## Gallus gallus NIP7 60S ribosome subunit biogenesis protein NIP7 homolog

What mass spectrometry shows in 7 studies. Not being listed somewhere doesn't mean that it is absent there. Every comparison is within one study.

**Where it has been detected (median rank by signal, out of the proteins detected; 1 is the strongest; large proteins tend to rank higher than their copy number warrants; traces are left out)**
* midbrain  rank 960 of 5800 (1 study)
* DT40 cells  rank 1700 of 5100 (2 studies, 930 to 2500)
* chondrogenic micromass culture  rank 2000 of 5900 (1 study)
* bursa of Fabricius (Gallus gallus with Reticuloendotheliosis virus)  rank 2800 of 5600 (1 study)
* liver  rank 3500 of 5300 (1 study)

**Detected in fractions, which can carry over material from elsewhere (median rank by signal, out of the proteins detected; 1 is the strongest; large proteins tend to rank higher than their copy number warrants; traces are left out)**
* DT40 cells, chromatin  rank 820 of 4200 (1 study)

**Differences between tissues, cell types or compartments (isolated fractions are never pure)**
* migrasomes (collagen) vs cell body [Gallus gallus embryo cells]: 1.7× lower (n=3)
* migrasomes (trypsin) vs cell body [Gallus gallus embryo cells]: 1.7× lower (n=2)